Title: Xanthine (entries 1 to 283 of 567)

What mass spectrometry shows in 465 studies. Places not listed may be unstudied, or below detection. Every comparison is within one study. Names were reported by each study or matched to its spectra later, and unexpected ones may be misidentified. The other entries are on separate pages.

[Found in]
• blood plasma (Homo sapiens)	45 studies
• liver (Mus musculus)	32 studies
• blood serum (Homo sapiens)	24 studies
• blood serum (Mus musculus)	23 studies
• heart (Mus musculus)	16 studies
• blood plasma (Mus musculus)	15 studies
• feces (Homo sapiens)	11 studies
• kidney (Mus musculus)	10 studies
• urine (Homo sapiens)	9 studies
• lung (Mus musculus)	8 studies
• liver (Rattus norvegicus)	8 studies
• cerebrospinal fluid (Homo sapiens)	7 studies
• brain (Mus musculus)	7 studies
• cecal contents (Mus musculus)	7 studies
• cultured cells (Escherichia coli)	6 studies
• K562 cells (Homo sapiens)	6 studies
• skeletal muscle (Mus musculus)	6 studies
• feces (Mus musculus)	6 studies
• bone marrow-derived macrophages (Mus musculus)	6 studies
• liver (Homo sapiens)	5 studies
• blood (Homo sapiens)	5 studies
• cerebrospinal fluid (Mus musculus)	5 studies
• spleen (Mus musculus)	5 studies
• infected red blood cells (Plasmodium falciparum with Homo sapiens)	5 studies
• CD8 T cells (Mus musculus)	4 studies
• cultured cells (Saccharomyces cerevisiae)	4 studies
• feces (microbial community with Homo sapiens)	4 studies
• skeletal muscle (Bos taurus)	3 studies
• left ventricle (Homo sapiens)	3 studies
• MCF7 cells (Homo sapiens)	3 studies
• red blood cells (Homo sapiens)	3 studies
• HEK293 cells (Homo sapiens)	3 studies
• urine (Mus musculus)	3 studies
• retina (Mus musculus)	3 studies
• colon (Mus musculus)	3 studies
• cecum (Mus musculus)	3 studies
• hippocampus (Mus musculus)	3 studies
• hippocampus (Rattus norvegicus)	3 studies
• heart (Rattus norvegicus)	3 studies
• uterine fluid (Bos taurus)	2 studies
• L1 larva (Caenorhabditis elegans)	2 studies
• blood serum (Canis lupus familiaris)	2 studies
• larva (Danio rerio)	2 studies
• whole body (Drosophila melanogaster)	2 studies
• head (Drosophila melanogaster)	2 studies
• prostate cancer cell lines (Homo sapiens)	2 studies
• stomach cancer cell lines (Homo sapiens)	2 studies
• thyroid cancer cells (Homo sapiens)	2 studies
• urinary tract cancer cells (Homo sapiens)	2 studies
• pancreas (Homo sapiens)	2 studies
• fibroblasts (Homo sapiens)	2 studies
• platelets (Homo sapiens)	2 studies
• saliva (Homo sapiens)	2 studies
• glioblastoma (Homo sapiens)	2 studies
• U2OS cells (Homo sapiens)	2 studies
• A549 cells (Homo sapiens)	2 studies
• cerebellum (Homo sapiens)	2 studies
• SEM cells (Homo sapiens)	2 studies
• HEK293T cells (Homo sapiens)	2 studies
• bone marrow (Mus musculus)	2 studies
• peritoneal macrophages (Mus musculus)	2 studies
• quadriceps muscle (Mus musculus)	2 studies
• small intestine contents (Mus musculus)	2 studies
• cecal contents (Mus musculus with Clostridium sporogenes)	2 studies
• feces (Mus musculus with Clostridium sporogenes)	2 studies
• heart ventricle (Mus musculus)	2 studies
• CD4+ T cells (Mus musculus)	2 studies
• cerebral cortex (Mus musculus)	2 studies
• colon contents (Mus musculus)	2 studies
• frontal cortex (Mus musculus)	2 studies
• gastrocnemius muscle (Mus musculus)	2 studies
• hypothalamus (Rattus norvegicus)	2 studies
• brain (Rattus norvegicus)	2 studies
• right ventricle (Rattus norvegicus)	2 studies
• lung (Rattus norvegicus)	2 studies
• cultured cells (Salmonella enterica)	2 studies
• cultured cells (Acinetobacter johnsonii)	1 study
• cultured cells (Acinetobacter radioresistens)	1 study
• eggs (Aedes albopictus)	1 study
• merozoites (Babesia divergens)	1 study
• cultured cells (Bacillus subtilis)	1 study
• cultured cells (Beauveria bassiana)	1 study
• blood serum (Bos indicus)	1 study
• blood plasma (Bos taurus)	1 study
• whole animal (Caenorhabditis elegans)	1 study
• cultured cells (Candida albicans)	1 study
• duodenum (Canis lupus familiaris)	1 study
• ileum (Canis lupus familiaris)	1 study
• colon (Canis lupus familiaris)	1 study
• rectum (Canis lupus familiaris)	1 study
• biceps femoris muscle (Canis lupus familiaris)	1 study
• long digital extensor muscle (Canis lupus familiaris)	1 study
• MDCK cells (Canis lupus familiaris)	1 study
• blood plasma (Canis lupus familiaris)	1 study
• blood plasma (Capra hircus)	1 study
• milk (Capra hircus)	1 study
• whole larvae (Centroptilum triangulifer)	1 study
• protonema (Ceratodon purpureus)	1 study
• cultured cells (Cryptococcus neoformans)	1 study
• whole larva (Danio rerio)	1 study
• embryo (Danio rerio)	1 study
• liver (Danio rerio)	1 study
• eye (Danio rerio)	1 study
• fin (Danio rerio)	1 study
• intestine (Danio rerio)	1 study
• muscle (Danio rerio)	1 study
• blood serum (Danio rerio)	1 study
• larva (Drosophila melanogaster)	1 study
• whole body (Drosophila pseudoobscura)	1 study
• whole body (Drosophila sechellia)	1 study
• whole body (Drosophila simulans)	1 study
• cultured cells (Eggerthella lenta)	1 study
• fruit (Eriobotrya japonica)	1 study
• feces (Felis catus)	1 study
• cultured cells (Fusobacterium nucleatum)	1 study
• latex (Hevea brasiliensis)	1 study
• autonomic ganglia cancer cell lines (Homo sapiens)	1 study
• biliary tract cancer cell lines (Homo sapiens)	1 study
• bone cancer cell lines (Homo sapiens)	1 study
• breast cancer cell lines (Homo sapiens)	1 study
• central nervous system cancer cell lines (Homo sapiens)	1 study
• endometrium cancer cell lines (Homo sapiens)	1 study
• haematopoietic and lymphoid cancer cell lines (Homo sapiens)	1 study
• kidney cancer cell lines (Homo sapiens)	1 study
• large intestine cancer cell lines (Homo sapiens)	1 study
• liver cancer cell lines (Homo sapiens)	1 study
• lung cancer cell lines (Homo sapiens)	1 study
• esophagus cancer cell lines (Homo sapiens)	1 study
• ovary cancer cell lines (Homo sapiens)	1 study
• pancreas cancer cell lines (Homo sapiens)	1 study
• pleura cancer cell lines (Homo sapiens)	1 study
• salivary gland cancer cell lines (Homo sapiens)	1 study
• skin cancer cell lines (Homo sapiens)	1 study
• soft tissue cancer cell lines (Homo sapiens)	1 study
• upper aerodigestive tract cancer cell lines (Homo sapiens)	1 study
• scalp (Homo sapiens)	1 study
• keratinocytes (Homo sapiens)	1 study
• melanoma cells (Homo sapiens)	1 study
• sputum (Homo sapiens)	1 study
• pancreatic cyst fluid (Homo sapiens)	1 study
• BeWo cells (Homo sapiens)	1 study
• prostate (Homo sapiens)	1 study
• skeletal muscle (Homo sapiens)	1 study
• muscle (Homo sapiens)	1 study
• HT-29 cells (Homo sapiens)	1 study
• breast milk (Homo sapiens)	1 study
• neuroblastoma cell lines (Homo sapiens)	1 study
• osteosarcoma cell lines (Homo sapiens)	1 study
• ovarian cancer cell lines (Homo sapiens)	1 study
• pancreatic cancer cell lines (Homo sapiens)	1 study
• soft tissue sarcoma cells (Homo sapiens)	1 study
• upper aerodigestive cancer cells (Homo sapiens)	1 study
• HTR-8/SVneo cells (Homo sapiens)	1 study
• blood serum (Homo sapiens with Plasmodium falciparum)	1 study
• OVCAR-8 cells (Homo sapiens)	1 study
• NCI/ADR-RES cells (Homo sapiens)	1 study
• 8988T cells (Homo sapiens)	1 study
• melanoma xenograft tumor (Homo sapiens with Mus musculus)	1 study
• blood platelets (Homo sapiens)	1 study
• induced neurons (Homo sapiens)	1 study
• HK-2 cells (Homo sapiens)	1 study
• 786-O cells (Homo sapiens)	1 study
• 786-M1A cells (Homo sapiens)	1 study
• 786-M2A cells (Homo sapiens)	1 study
• HOG cells (Homo sapiens)	1 study
• brain organoids (Homo sapiens)	1 study
• monocyte-derived macrophages (Homo sapiens)	1 study
• monocyte-derived macrophages (Homo sapiens with Leishmania donovani)	1 study
• midbrain organoids (Homo sapiens)	1 study
• neutrophils (Homo sapiens)	1 study
• thyroid (Homo sapiens)	1 study
• ovarian cancer cells (Homo sapiens)	1 study
• BIN-67 cells (Homo sapiens)	1 study
• A549 cells (Homo sapiens with Rickettsia parkeri)	1 study
• amniotic fluid (Homo sapiens)	1 study
• inferior temporal gyrus (Homo sapiens)	1 study
• ICC21 cells (Homo sapiens)	1 study
• multiple myeloma cells (Homo sapiens)	1 study
• tumor-associated myeloid cells (Homo sapiens)	1 study
• colorectal cancer cells (Homo sapiens)	1 study
• KURAMOCHI cells (Homo sapiens)	1 study
• xenograft tumor (Homo sapiens with Mus musculus)	1 study
• cortical organoids (Homo sapiens)	1 study
• CD8 CAR-T cells (Homo sapiens)	1 study
• primary tumor (Homo sapiens)	1 study
• metastatic tumor (Homo sapiens)	1 study
• skin-derived cells (Homo sapiens)	1 study
• CAL-120 cells (Homo sapiens)	1 study
• HCC1806 cells (Homo sapiens)	1 study
• Hs 578T cells (Homo sapiens)	1 study
• MDA-MB-231 cells (Homo sapiens)	1 study
• MDA-MB-468 cells (Homo sapiens)	1 study
• SUM159PT cells (Homo sapiens)	1 study
• BT-474 cells (Homo sapiens)	1 study
• pulmonary artery smooth muscle cells (Homo sapiens)	1 study
• MDA-MB-453 cells (Homo sapiens)	1 study
• lymphoblastoid cells (Homo sapiens)	1 study
• iPSC-derived cardiomyocytes (Homo sapiens)	1 study
• lung tumor (Homo sapiens)	1 study
• T cells (Homo sapiens)	1 study
• MIA PaCa-2 cells (Homo sapiens)	1 study
• iPSC-derived microglia (Homo sapiens)	1 study
• CAR-T cells (Homo sapiens)	1 study
• vitreous humor (Homo sapiens)	1 study
• A375 cells (Homo sapiens)	1 study
• A375-VR cells (Homo sapiens)	1 study
• red blood cells (Homo sapiens with Babesia divergens)	1 study
• MCF10A cells (Homo sapiens)	1 study
• IMR-90 cells (Homo sapiens)	1 study
• A-498 cells (Homo sapiens)	1 study
• UMRC-2 cells (Homo sapiens)	1 study
• UMRC-6 cells (Homo sapiens)	1 study
• clear cell renal cell carcinoma (Homo sapiens)	1 study
• kidney (Homo sapiens)	1 study
• right atrium (Homo sapiens)	1 study
• right ventricle (Homo sapiens)	1 study
• MDS-L cells (Homo sapiens)	1 study
• SEM cells from CNS (Homo sapiens)	1 study
• liver (Macaca fascicularis)	1 study
• blood serum (Macaca fascicularis)	1 study
• hepatic portal vein serum (Macaca fascicularis)	1 study
• blood plasma (Macaca mulatta)	1 study
• pupa (Megachile rotundata)	1 study
• brain (Mesocricetus auratus)	1 study
• juvenile (Metacarcinus magister)	1 study
• gut (Mus musculus)	1 study
• epididymal white adipose tissue (Mus musculus)	1 study
• hindbrain (Mus musculus)	1 study
• induced pluripotent stem cells (Mus musculus)	1 study
• embryonic stem cells (Mus musculus)	1 study
• feces (Mus musculus with Bacteroides acidifaciens)	1 study
• feces (Mus musculus with Clostridia)	1 study
• NIH-3T3 cells (Mus musculus)	1 study
• glioblastoma neurospheres (Mus musculus)	1 study
• placenta (Mus musculus)	1 study
• RAW264.7 cells (Mus musculus)	1 study
• RAW264.7 cells (Mus musculus with murine norovirus 1)	1 study
• tumor interstitial fluid (Mus musculus)	1 study
• kidney cortex (Mus musculus)	1 study
• soft tissue sarcoma (Mus musculus)	1 study
• intestinal organoids (Mus musculus)	1 study
• cecal contents (Mus musculus with Bacteroides thetaiotaomicron with Clostridium sporogenes with Escherichia coli)	1 study
• cecal contents (Mus musculus with Bacteroides thetaiotaomicron with Clostridium sporogenes with Escherichia coli with Clostridioides difficile)	1 study
• cecal contents (Mus musculus with Bacteroides thetaiotaomicron)	1 study
• feces (Mus musculus with Bacteroides thetaiotaomicron)	1 study
• feces (Mus musculus with Anaerostipes sp.)	1 study
• feces (Mus musculus with Citrobacter portucalensis)	1 study
• urine (Mus musculus with Bacteroides thetaiotaomicron with Collinsella aerofaciens with Eubacterium rectale with Parabacteroides distasonis with Edwardsiella tarda with Clostridium sporogenes)	1 study
• retinal pigment epithelium (Mus musculus)	1 study
• peritoneal macrophages (Mus musculus with Homo sapiens)	1 study
• stress erythroid progenitors (Mus musculus)	1 study
• red blood cells (Mus musculus)	1 study
• duodenum (Mus musculus)	1 study
• skeletal muscle (tibialis anterior) (Mus musculus)	1 study
• skeletal muscle (upper arm) (Mus musculus)	1 study
• 4T1 cells (Mus musculus)	1 study
• cecum (Mus musculus with Escherichia coli)	1 study
• hematopoietic stem and progenitor cells (Mus musculus)	1 study
• intestinal epithelial cells (Mus musculus)	1 study
• Fh1fl/fl cells (Mus musculus)	1 study
• Fh1-/- cells (Mus musculus)	1 study
• kidney epithelial cells (Mus musculus)	1 study
• subcutaneous adipose tissue (Mus musculus)	1 study
• mesenchymal stem cells (Mus musculus)	1 study
• spleen B cells (Mus musculus)	1 study
• hypothalamus neurons (Mus musculus)	1 study
• macrophages (Mus musculus)	1 study
• tumor-associated myeloid cells (Mus musculus)	1 study
• blood CD8+ T cells (Mus musculus)	1 study
• spleen and lymph node CD8+ T cells (Mus musculus)	1 study
• cecal contents (Mus musculus with Eggerthella lenta)	1 study
• large intestine contents (Mus musculus)	1 study
• large intestine contents (Mus musculus with Eggerthella lenta)	1 study
• small intestine contents (Mus musculus with Eggerthella lenta)	1 study
• choroid plexus (Mus musculus)	1 study
• spleen macrophages (Mus musculus)	1 study
• dorsal root ganglion (Mus musculus)	1 study
• cultured kidney cells (Mus musculus)	1 study
• HY19636 cells (Mus musculus)	1 study
• MEL cells (Mus musculus)	1 study
• brainstem (Mus musculus)	1 study
• small intestine (Mus musculus)	1 study
• embryonic liver (Mus musculus)	1 study